== Tb927.10.14470 (intraflagellar transport protein 140), Trypanosoma brucei ==

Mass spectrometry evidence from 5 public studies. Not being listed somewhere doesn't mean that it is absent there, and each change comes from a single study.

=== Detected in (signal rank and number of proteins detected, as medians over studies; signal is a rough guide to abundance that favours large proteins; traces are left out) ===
bloodstream form  #590 of 3900 (1 study)
cultured cells  #940 of 3700 (4 studies, 460 to 2000)

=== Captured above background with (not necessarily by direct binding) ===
CARP3-BirA* proximity labelling vs control [streptavidin pull-downs from Trypanosoma brucei bloodstream forms]: 2.7× (n=3)